SCAMP2 (Secretory carrier-associated membrane protein), Sus scrofa

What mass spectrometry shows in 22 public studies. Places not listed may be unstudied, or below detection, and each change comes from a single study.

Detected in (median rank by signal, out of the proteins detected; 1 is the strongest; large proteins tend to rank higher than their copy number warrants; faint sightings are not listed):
- stomach fundus	no. 500 of 2400 (1 study)
- lung	no. 720 of 4600 (1 study)
- ileum	no. 920 of 3300 (1 study)
- sperm	no. 690 of 1700 (1 study)
- jejunum	no. 1100 of 3500 (1 study)
- liver	no. 1500 of 5600 (1 study)
- duodenum	no. 1200 of 3500 (1 study)
- breast	no. 970 of 2200 (1 study)
- pancreas	no. 1700 of 6500 (2 studies, 1000 to 2400)
- pituitary gland	no. 1700 of 6400 (1 study)
- pancreatic ductal organoids	no. 2100 of 8300 (1 study)
- airway leukocytes	no. 1300 of 2400 (1 study)
- lung	no. 2100 of 6100 (1 study)
- IPEC-J2 cells	no. 1200 of 2000 (1 study)
- IPEC-J2 cells (Sus scrofa with Salmonella enterica)	no. 1300 of 2100 (1 study)
- kidney	no. 1600 of 3300 (1 study)
- distal colon	no. 1600 of 3200 (1 study)
- granulosa cells	no. 1900 of 4300 (1 study)
- peripheral blood mononuclear cells	no. 1600 of 2800 (1 study)
- proximal colon	no. 2200 of 3500 (1 study)
- endometrium	no. 2700 of 5100 (1 study)
- lung lower lobe	no. 2200 of 3200 (1 study)
- right ventricle	no. 3200 of 5000 (1 study)
- longissimus dorsi muscle	no. 3200 of 5100 (1 study)
- left ventricle	no. 3200 of 5000 (1 study)
- right atrium	no. 3400 of 5200 (1 study)
- anterior pituitary cells	no. 4400 of 6400 (1 study)

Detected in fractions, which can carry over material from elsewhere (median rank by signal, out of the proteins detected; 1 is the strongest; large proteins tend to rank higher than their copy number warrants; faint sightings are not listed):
- gastric parietal cells, tubulovesicles	no. 30 of 2400 (1 study)
- gastric parietal cells, stimulation-associated vesicles	no. 160 of 2400 (1 study)
- seminal plasma, extracellular vesicles	no. 420 of 1800 (1 study)